**Proteome of mock-infected mixed primary cortical cultures from neonatal mouse (rows 1–352 of 4230)**

Neocortices from newborn C57BL/6J mice were dissociated, pooled and grown for six days as mixed cultures containing neurons, astrocytes, oligodendrocytes and a few microglia. The cultures were mock-treated with inoculation medium lacking virus and then kept for 20 hours in serum-free starvation medium. Cells were lysed and proteins were separated by gel, digested and measured by label-free mass spectrometry. This serves as the uninfected reference for herpes simplex virus type 1 infection of brain cells.

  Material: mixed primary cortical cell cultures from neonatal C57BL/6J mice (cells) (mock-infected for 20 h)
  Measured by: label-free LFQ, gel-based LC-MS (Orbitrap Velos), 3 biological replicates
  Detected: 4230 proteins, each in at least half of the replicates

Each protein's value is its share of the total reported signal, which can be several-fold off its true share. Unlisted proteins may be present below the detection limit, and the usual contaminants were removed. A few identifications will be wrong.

Actb (Actin, cytoplasmic 1): 5.1%; H4c1 (Histone H4): 3.6%; Vim (Vimentin): 2.4%; Tuba1a/Tuba3a (Tubulin alpha-1A chain): 1.8%; Hspa8 (Heat shock cognate 71 kDa protein): 1.8%; H2bc4/H2bc9/H2bc18/… (Histone H2B type 1-C/E/G): 1.6%; Atp5f1b (ATP synthase F(1) complex catalytic subunit beta, mitochondrial): 1.5%; Ckb (Creatine kinase B-type): 1.3%; Hist2h2aa1/H2ac20 (Histone H2A type 2-A): 1.2%; H3c2 (Histone H3.2): 1.2%; Hsp90ab1 (Heat shock protein HSP 90-beta): 1.2%; Gfap (Glial fibrillary acidic protein): 1.1%; Dpysl2 (Dihydropyrimidinase-related protein 2): 1%; Ywhaz (14-3-3 protein zeta/delta): 1%; Atp5f1a (ATP synthase F(1) complex subunit alpha, mitochondrial): 1%; Mdh2 (Malate dehydrogenase, mitochondrial): 0.87%; Prdx6 (Peroxiredoxin-6): 0.79%; Gapdh (Glyceraldehyde-3-phosphate dehydrogenase): 0.71%; Tubb4b (Tubulin beta-4B chain): 0.65%; Tkt (Transketolase): 0.64%; Gstm1 (Glutathione S-transferase Mu 1): 0.64%; Hspa5 (Endoplasmic reticulum chaperone BiP): 0.63%; H1-2 (Histone H1.2): 0.63%; Dpysl3 (Dihydropyrimidinase-related protein 3): 0.62%; Ppia (Peptidyl-prolyl cis-trans isomerase A): 0.57%; Ywhae (14-3-3 protein epsilon): 0.56%; Eno1 (Alpha-enolase): 0.52%; Pkm (Pyruvate kinase PKM): 0.5%.
Pdia3 (Protein disulfide-isomerase A3): 0.5%; Rps27a (Ubiquitin-ribosomal protein eS31 fusion protein): 0.5%; Fabp7 (Fatty acid-binding protein, brain): 0.5%; Prdx2 (Peroxiredoxin-2): 0.5%; Vcp (Transitional endoplasmic reticulum ATPase): 0.49%; Eef1a1 (Elongation factor 1-alpha 1): 0.48%; Glud1 (Glutamate dehydrogenase 1, mitochondrial): 0.48%; Got2 (Aspartate aminotransferase, mitochondrial): 0.46%; Eef2 (Elongation factor 2): 0.45%; Dbi (Acyl-CoA-binding protein): 0.43%; Hspd1 (60 kDa heat shock protein, mitochondrial): 0.43%; Sptan1 (Spectrin alpha chain, non-erythrocytic 1): 0.43%; Hnrnpa2b1 (Heterogeneous nuclear ribonucleoproteins A2/B1): 0.42%; Hsp90aa1 (Heat shock protein HSP 90-alpha): 0.42%; Vdac1 (Non-selective voltage-gated ion channel VDAC1): 0.39%; Aldoa (Fructose-bisphosphate aldolase A): 0.38%; Cltc (Clathrin heavy chain 1): 0.38%; Pgk1 (Phosphoglycerate kinase 1): 0.37%; Lmnb1 (Lamin-B1): 0.37%; Flna (Filamin-A): 0.36%; Hsp90b1 (Endoplasmin): 0.36%; Aldh1l1 (Cytosolic 10-formyltetrahydrofolate dehydrogenase): 0.35%; Prdx1 (Peroxiredoxin-1): 0.35%; Dync1h1 (Cytoplasmic dynein 1 heavy chain 1): 0.34%; Actbl2 (Beta-actin-like protein 2): 0.33%; Slc25a4 (ADP/ATP translocase 1): 0.32%; Map1b (Microtubule-associated protein 1B): 0.29%; Aco2 (Aconitate hydratase, mitochondrial): 0.29%.
Hnrnpa1 (Heterogeneous nuclear ribonucleoprotein A1): 0.26%; Crmp1 (Dihydropyrimidinase-related protein 1): 0.26%; Uba1 (Ubiquitin-like modifier-activating enzyme 1): 0.26%; Ywhag (14-3-3 protein gamma): 0.26%; Cfl1 (Cofilin-1): 0.25%; Gdi2 (Rab GDP dissociation inhibitor beta): 0.25%; Sptbn1 (Spectrin beta chain, non-erythrocytic 1): 0.25%; Mdh1 (Malate dehydrogenase, cytoplasmic): 0.25%; Ldhb (L-lactate dehydrogenase B chain): 0.25%; H2ac12/Hist1h2af/H2ac25/… (Histone H2A type 1-H): 0.25%; Ncl (Nucleolin): 0.25%; Nme2 (Nucleoside diphosphate kinase B): 0.25%; Oat (Ornithine aminotransferase, mitochondrial): 0.23%; Gpi (Glucose-6-phosphate isomerase): 0.23%; Uqcrc2 (Cytochrome b-c1 complex subunit 2, mitochondrial): 0.23%; Dpysl5 (Dihydropyrimidinase-related protein 5): 0.22%; Hmgb1 (High mobility group protein B1): 0.22%; P4hb (Protein disulfide-isomerase): 0.22%; Atp1a2 (Sodium/potassium-transporting ATPase subunit alpha-2): 0.22%; Aldoc (Fructose-bisphosphate aldolase C): 0.22%; H1-4 (Histone H1.4): 0.21%; Cs (Citrate synthase, mitochondrial): 0.2%; Pebp1 (Phosphatidylethanolamine-binding protein 1): 0.2%; Calr (Calreticulin): 0.19%; Stmn1 (Stathmin): 0.19%; Anxa5 (Annexin A5): 0.19%; Cse1l (Exportin-2): 0.19%; Uqcrc1 (Cytochrome b-c1 complex subunit 1, mitochondrial): 0.18%.
Pdia4 (Protein disulfide-isomerase A4): 0.18%; Dld (Dihydrolipoyl dehydrogenase, mitochondrial): 0.18%; Hspa4 (Heat shock 70 kDa protein 4): 0.18%; Hspa9 (Stress-70 protein, mitochondrial): 0.18%; Pgam1 (Phosphoglycerate mutase 1): 0.18%; Plec (Plectin): 0.17%; Tubb2b (Tubulin beta-2B chain): 0.17%; Canx (Calnexin): 0.17%; Hk1 (Hexokinase-1): 0.17%; Ldha (L-lactate dehydrogenase A chain): 0.16%; Hnrnpk (Heterogeneous nuclear ribonucleoprotein K): 0.16%; Phgdh (D-3-phosphoglycerate dehydrogenase): 0.16%; H1-5 (Histone H1.5): 0.16%; Atp6v1a (V-type proton ATPase catalytic subunit A): 0.16%; Idh1 (Isocitrate dehydrogenase [NADP] cytoplasmic): 0.15%; Anxa6 (Annexin A6): 0.15%; Oxct1 (Succinyl-CoA:3-ketoacid coenzyme A transferase 1, mitochondrial): 0.15%; Hnrnpa3 (Heterogeneous nuclear ribonucleoprotein A3): 0.15%; Pdia6 (Protein disulfide-isomerase A6): 0.15%; Ddah1 (N(G),N(G)-dimethylarginine dimethylaminohydrolase 1): 0.15%; Cct2 (T-complex protein 1 subunit beta): 0.15%; Hnrnph1 (Heterogeneous nuclear ribonucleoprotein H): 0.15%; Rpn1 (Dolichyl-diphosphooligosaccharide--protein glycosyltransferase subunit 1): 0.15%; Msn (Moesin): 0.14%; Pygb (Glycogen phosphorylase, brain form): 0.14%; Atp5pb (ATP synthase peripheral stalk subunit b, mitochondrial): 0.14%; Rpsa (Small ribosomal subunit protein uS2): 0.14%; Ndufs1 (NADH-ubiquinone oxidoreductase 75 kDa subunit, mitochondrial): 0.14%.
Ywhaq (14-3-3 protein theta): 0.14%; Myh10 (Myosin-10): 0.14%; Coq6 (Ubiquinone biosynthesis monooxygenase COQ6, mitochondrial): 0.14%; Vdac2 (Non-selective voltage-gated ion channel VDAC2): 0.14%; Cox4i1 (Cytochrome c oxidase subunit 4 isoform 1, mitochondrial): 0.13%; Calm1 (Calmodulin): 0.13%; Hmgb2 (High mobility group protein B2): 0.13%; Eif4a1 (Eukaryotic initiation factor 4A-I): 0.13%; Fscn1 (Fascin): 0.13%; Fasn (Fatty acid synthase): 0.13%; Ganab (Neutral alpha-glucosidase AB): 0.13%; Hadha (Trifunctional enzyme subunit alpha, mitochondrial): 0.13%; Ywhah (14-3-3 protein eta): 0.13%; Gdi1 (Rab GDP dissociation inhibitor alpha): 0.13%; Pc (Pyruvate carboxylase, mitochondrial): 0.13%; Sfpq (Splicing factor, proline- and glutamine-rich): 0.13%; Pabpc1 (Polyadenylate-binding protein 1): 0.13%; Sod1 (Superoxide dismutase [Cu-Zn]): 0.13%; Sdha (Succinate dehydrogenase [ubiquinone] flavoprotein subunit, mitochondrial): 0.12%; Flnb (Filamin-B): 0.12%; Atp5po (ATP synthase peripheral stalk subunit OSCP, mitochondrial): 0.12%; Atp5f1c (ATP synthase F(1) complex subunit gamma, mitochondrial): 0.12%; Rps4x (Small ribosomal subunit protein eS4): 0.12%; Arhgdia (Rho GDP-dissociation inhibitor 1): 0.12%; Myh9 (Myosin-9): 0.12%; Ctsd (Cathepsin D): 0.12%; Eef1g (Elongation factor 1-gamma): 0.12%; Immt (MICOS complex subunit Mic60): 0.12%.
Ppib (Peptidyl-prolyl cis-trans isomerase B): 0.12%; Tcp1 (T-complex protein 1 subunit alpha): 0.12%; Ppp2r1a (Serine/threonine-protein phosphatase 2A 65 kDa regulatory subunit A alpha isoform): 0.12%; Hspe1 (10 kDa heat shock protein, mitochondrial): 0.12%; Vdac3 (Non-selective voltage-gated ion channel VDAC3): 0.11%; Psma7 (Proteasome subunit alpha type-7): 0.11%; Taldo1 (Transaldolase): 0.11%; Slc25a3 (Solute carrier family 25 member 3): 0.11%; Actn4 (Alpha-actinin-4): 0.11%; Acat1 (Acetyl-CoA acetyltransferase, mitochondrial): 0.11%; Ap2b1 (AP-2 complex subunit beta): 0.11%; Macf1 (Microtubule-actin cross-linking factor 1, isoforms 1/2/3/4): 0.11%; Ilf2 (Interleukin enhancer-binding factor 2): 0.11%; Ywhab (14-3-3 protein beta/alpha): 0.11%; Cox5a (Cytochrome c oxidase subunit 5A, mitochondrial): 0.11%; Cct6a (T-complex protein 1 subunit zeta): 0.1%; Gstp1 (Glutathione S-transferase P 1): 0.1%; Tpm3 (Tropomyosin alpha-3 chain): 0.1%; Atp5pd (ATP synthase peripheral stalk subunit d, mitochondrial): 0.1%; Dhrs1 (Dehydrogenase/reductase SDR family member 1): 0.1%; Kpnb1 (Importin subunit beta-1): 0.1%; Ephx1 (Epoxide hydrolase 1): 0.1%; Psat1 (Phosphoserine aminotransferase): 0.1%; Hnrnpd (Heterogeneous nuclear ribonucleoprotein D0): 0.1%; Prdx5 (Peroxiredoxin-5, mitochondrial): 0.1%; Mtco2 (Cytochrome c oxidase subunit 2): 0.1%; Rpl6 (Large ribosomal subunit protein eL6): 0.099%; Arf1/Arf3 (ADP-ribosylation factor 1): 0.099%.
Rab7a (Ras-related protein Rab-7a): 0.099%; Cct4 (T-complex protein 1 subunit delta): 0.098%; Idh2 (Isocitrate dehydrogenase [NADP], mitochondrial): 0.098%; Tubb5 (Tubulin beta-5 chain): 0.098%; Cyc1 (Cytochrome c1, heme protein, mitochondrial): 0.097%; Tpi1 (Triosephosphate isomerase): 0.097%; H1-1 (Histone H1.1): 0.097%; Rps3 (Small ribosomal subunit protein uS3): 0.096%; Rps18 (Small ribosomal subunit protein uS13): 0.095%; Rplp0 (Large ribosomal subunit protein uL10): 0.095%; Npepps (Puromycin-sensitive aminopeptidase): 0.095%; Got1 (Aspartate aminotransferase, cytoplasmic): 0.093%; Slc25a12 (Electrogenic aspartate/glutamate antiporter SLC25A12, mitochondrial): 0.092%; Pea15 (Astrocytic phosphoprotein PEA-15): 0.091%; Cap1 (Adenylyl cyclase-associated protein 1): 0.091%; Psmb5 (Proteasome subunit beta type-5): 0.091%; Cyb5r3 (NADH-cytochrome b5 reductase 3): 0.091%; Cct7 (T-complex protein 1 subunit eta): 0.091%; Pfn1 (Profilin-1): 0.09%; Hnrnpab (Heterogeneous nuclear ribonucleoprotein A/B): 0.09%; Ugp2 (UTP--glucose-1-phosphate uridylyltransferase): 0.089%; Rab11b (Ras-related protein Rab-11B): 0.088%; Slc25a5 (ADP/ATP translocase 2): 0.088%; Gnai2 (Guanine nucleotide-binding protein G(i) subunit alpha-2): 0.088%; Sfn (14-3-3 protein sigma): 0.088%; Set (Protein SET): 0.088%; Rpl18 (Large ribosomal subunit protein eL18): 0.087%; Tpt1 (Translationally-controlled tumor protein): 0.086%.
Gpd2 (Glycerol-3-phosphate dehydrogenase, mitochondrial): 0.086%; Cct8 (T-complex protein 1 subunit theta): 0.086%; Dhx9 (ATP-dependent RNA helicase A): 0.085%; Rpl10a (Large ribosomal subunit protein uL1): 0.085%; Npm1 (Nucleophosmin): 0.085%; Atp1b1 (Sodium/potassium-transporting ATPase subunit beta-1): 0.084%; Psma6 (Proteasome subunit alpha type-6): 0.084%; Serpinh1 (Serpin H1): 0.084%; Wdr1 (WD repeat-containing protein 1): 0.084%; Gnb1 (Guanine nucleotide-binding protein G(I)/G(S)/G(T) subunit beta-1): 0.083%; Psma2 (Proteasome subunit alpha type-2): 0.083%; Psmb1 (Proteasome subunit beta type-1): 0.082%; Syncrip (Heterogeneous nuclear ribonucleoprotein Q): 0.082%; Rtn1 (Reticulon-1): 0.082%; Psma5 (Proteasome subunit alpha type-5): 0.081%; Vps35 (Vacuolar protein sorting-associated protein 35): 0.081%; Ckap4 (Cytoskeleton-associated protein 4): 0.081%; Rpl7a (Large ribosomal subunit protein eL8): 0.08%; Basp1 (Brain acid soluble protein 1): 0.08%; Anxa2 (Annexin A2): 0.08%; Stip1 (Stress-induced-phosphoprotein 1): 0.08%; Idh3a (Isocitrate dehydrogenase [NAD] subunit alpha, mitochondrial): 0.08%; Rplp2 (Large ribosomal subunit protein P2): 0.079%; Cycs (Cytochrome c, somatic): 0.079%; Macroh2a2 (Core histone macro-H2A.2): 0.079%; Cct3 (T-complex protein 1 subunit gamma): 0.077%; Lamp1 (Lysosome-associated membrane glycoprotein 1): 0.077%; Psma3 (Proteasome subunit alpha type-3): 0.077%.
Gsta4 (Glutathione S-transferase A4): 0.077%; Ezr (Ezrin): 0.077%; Ddost (Dolichyl-diphosphooligosaccharide--protein glycosyltransferase 48 kDa subunit): 0.076%; Rpl12 (Large ribosomal subunit protein uL11): 0.076%; Acly (ATP-citrate synthase): 0.076%; Rbbp4 (Histone-binding protein RBBP4): 0.075%; Rack1 (Small ribosomal subunit protein RACK1): 0.074%; Rab1a (Ras-related protein Rab-1A): 0.074%; Hnrnpu (Heterogeneous nuclear ribonucleoprotein U): 0.074%; Ncam1 (Neural cell adhesion molecule 1): 0.073%; Ahcy (Adenosylhomocysteinase): 0.072%; Slc1a3 (Excitatory amino acid transporter 1): 0.072%; Actn1 (Alpha-actinin-1): 0.072%; Psma4 (Proteasome subunit alpha type-4): 0.072%; Hadhb (Trifunctional enzyme subunit beta, mitochondrial): 0.071%; Ptma (Prothymosin alpha): 0.071%; Ctsb (Cathepsin B): 0.071%; Usp5 (Ubiquitin carboxyl-terminal hydrolase 5): 0.071%; H2az2/H2az1 (Histone H2A.V): 0.071%; Psma1 (Proteasome subunit alpha type-1): 0.071%; Pgd (6-phosphogluconate dehydrogenase, decarboxylating): 0.071%; Rbmxl1 (RNA binding motif protein, X-linked-like-1): 0.071%; Ybx1 (Y-box-binding protein 1): 0.07%; Sod2 (Superoxide dismutase [Mn], mitochondrial): 0.069%; Txnrd1 (Thioredoxin reductase 1, cytoplasmic): 0.069%; Txn (Thioredoxin): 0.068%; Slc25a11 (Mitochondrial 2-oxoglutarate/malate carrier protein): 0.068%; Arpc4 (Actin-related protein 2/3 complex subunit 4): 0.068%.
Tmed10 (Transmembrane emp24 domain-containing protein 10): 0.068%; Prdx4 (Peroxiredoxin-4): 0.067%; Pfn2 (Profilin-2): 0.067%; Tln1 (Talin-1): 0.066%; Ndufs2 (NADH dehydrogenase [ubiquinone] iron-sulfur protein 2, mitochondrial): 0.066%; Ptbp1 (Polypyrimidine tract-binding protein 1): 0.066%; Fabp5 (Fatty acid-binding protein 5): 0.066%; Top2b (DNA topoisomerase 2-beta): 0.065%; Psmd2 (26S proteasome non-ATPase regulatory subunit 2): 0.065%; Slc3a2 (Amino acid transporter heavy chain SLC3A2): 0.065%; Prdx3 (Thioredoxin-dependent peroxide reductase, mitochondrial): 0.065%; Srsf1 (Serine/arginine-rich splicing factor 1): 0.065%; Cand1 (Cullin-associated NEDD8-dissociated protein 1): 0.065%; Cct5 (T-complex protein 1 subunit epsilon): 0.064%; Ube2n (Ubiquitin-conjugating enzyme E2 N): 0.064%; Phb2 (Prohibitin-2): 0.063%; Anp32a (Acidic leucine-rich nuclear phosphoprotein 32 family member A): 0.063%; Lrp1 (Prolow-density lipoprotein receptor-related protein 1): 0.063%; Acox1 (Peroxisomal acyl-coenzyme A oxidase 1): 0.063%; Tsn (Translin): 0.062%; Atp1a1 (Sodium/potassium-transporting ATPase subunit alpha-1): 0.062%; Atp1a3 (Sodium/potassium-transporting ATPase subunit alpha-3): 0.061%; Rps13 (Small ribosomal subunit protein uS15): 0.061%; Rac1/Rac2 (Ras-related C3 botulinum toxin substrate 1): 0.061%; Macroh2a1 (Core histone macro-H2A.1): 0.061%; Uggt1 (UDP-glucose:glycoprotein glucosyltransferase 1): 0.061%; Eif5a (Eukaryotic translation initiation factor 5A-1): 0.06%; Rtn4 (Reticulon-4): 0.06%.
Ilf3 (Interleukin enhancer-binding factor 3): 0.06%; Atp6v1b2 (V-type proton ATPase subunit B, brain isoform): 0.06%; Gnao1 (Guanine nucleotide-binding protein G(o) subunit alpha): 0.06%; Atp5f1d (ATP synthase F(1) complex subunit delta, mitochondrial): 0.059%; Mthfd1 (C-1-tetrahydrofolate synthase, cytoplasmic): 0.059%; Fh (Fumarate hydratase, mitochondrial): 0.059%; Aldh2 (Aldehyde dehydrogenase, mitochondrial): 0.059%; Uchl1 (Ubiquitin carboxyl-terminal hydrolase isozyme L1): 0.059%; Hsd17b4 (Peroxisomal multifunctional enzyme type 2): 0.059%; Nono (Non-POU domain-containing octamer-binding protein): 0.059%; Sdhb (Succinate dehydrogenase [ubiquinone] iron-sulfur subunit, mitochondrial): 0.059%; Arpc2 (Actin-related protein 2/3 complex subunit 2): 0.058%; Ap2a2 (AP-2 complex subunit alpha-2): 0.058%; Septin7 (Septin-7): 0.057%; Myl6 (Myosin light polypeptide 6): 0.057%; Abat (4-aminobutyrate aminotransferase, mitochondrial): 0.056%; Rpn2 (Dolichyl-diphosphooligosaccharide--protein glycosyltransferase subunit 2): 0.056%; Rps2 (Small ribosomal subunit protein uS5): 0.055%; Snd1 (Staphylococcal nuclease domain-containing protein 1): 0.055%; Phb1 (Prohibitin 1): 0.055%; Ogdh (2-oxoglutarate dehydrogenase complex component E1): 0.055%; Mapre1 (Microtubule-associated protein RP/EB family member 1): 0.055%; Kiaa1549 (UPF0606 protein KIAA1549): 0.054%; Acot1 (Acyl-coenzyme A thioesterase 1): 0.054%; Marcks (Myristoylated alanine-rich C-kinase substrate): 0.054%; Hnrnpl (Heterogeneous nuclear ribonucleoprotein L): 0.053%; Ptbp2 (Polypyrimidine tract-binding protein 2): 0.053%; Actr3 (Actin-related protein 3): 0.053%.
Rpl8 (Large ribosomal subunit protein uL2): 0.053%; Tubb3 (Tubulin beta-3 chain): 0.053%; Mif (Macrophage migration inhibitory factor): 0.053%; Rpl5 (Large ribosomal subunit protein uL18): 0.052%; Cdc42 (Cell division control protein 42 homolog): 0.052%; Ide (Insulin-degrading enzyme): 0.052%; Mapk1 (Mitogen-activated protein kinase 1): 0.052%; Rps15a (Small ribosomal subunit protein uS8): 0.052%; Csnk2a1 (Casein kinase II subunit alpha): 0.052%; Rps9 (Small ribosomal subunit protein uS4): 0.052%; Vcl (Vinculin): 0.051%; Atp2a2 (Sarcoplasmic/endoplasmic reticulum calcium ATPase 2): 0.051%; Etfb (Electron transfer flavoprotein subunit beta): 0.051%; Srsf3 (Serine/arginine-rich splicing factor 3): 0.051%; Psmd11 (26S proteasome non-ATPase regulatory subunit 11): 0.051%; Nudc (Nuclear migration protein nudC): 0.051%; Rpl14 (Large ribosomal subunit protein eL14): 0.051%; Acadm (Medium-chain specific acyl-CoA dehydrogenase, mitochondrial): 0.051%; Dlst (Dihydrolipoyllysine-residue succinyltransferase component of 2-oxoglutarate dehydrogenase complex, mitochondrial): 0.05%; Hnrnpc (Heterogeneous nuclear ribonucleoproteins C1/C2): 0.05%; Ndrg2 (Protein NDRG2): 0.05%; Elavl1 (ELAV-like protein 1): 0.05%; Lgals1 (Galectin-1): 0.049%; Shmt2 (Serine hydroxymethyltransferase, mitochondrial): 0.049%; Scrn1 (Secernin-1): 0.049%; Thop1 (Thimet oligopeptidase): 0.049%; Scarb2 (Lysosome membrane protein 2): 0.049%; Akr1a1 (Aldo-keto reductase family 1 member A1): 0.049%.
Rpl3 (Large ribosomal subunit protein uL3): 0.049%; Rpl7 (Large ribosomal subunit protein uL30): 0.049%; Erp29 (Endoplasmic reticulum resident protein 29): 0.049%; Erlin2 (Erlin-2): 0.048%; Cox6c (Cytochrome c oxidase subunit 6C): 0.048%; Ftl1 (Ferritin light chain 1): 0.048%; Etfa (Electron transfer flavoprotein subunit alpha, mitochondrial): 0.048%; Ruvbl1 (RuvB-like 1): 0.048%; Hnrnpr (Heterogeneous nuclear ribonucleoprotein Q): 0.048%; Ndufa9 (NADH dehydrogenase [ubiquinone] 1 alpha subcomplex subunit 9, mitochondrial): 0.048%; Atp5me (ATP synthase F(0) complex subunit e, mitochondrial): 0.048%; Caprin1 (Caprin-1): 0.047%; Pcyox1 (Prenylcysteine oxidase 1): 0.047%; Ndufs3 (NADH dehydrogenase [ubiquinone] iron-sulfur protein 3, mitochondrial): 0.047%; Snrpd1 (Small nuclear ribonucleoprotein Sm D1): 0.047%; Sh3bgrl (Adapter Sh3bgrl): 0.047%.

Besides actin, histones and chaperones, the most abundant proteins include astrocyte and radial-glia markers such as GFAP, vimentin and brain fatty acid-binding protein (Fabp7). The developing-neuron proteins Dpysl2 and Dpysl3 and the brain creatine kinase Ckb are also near the top, which fits a culture mixing glia and immature neurons.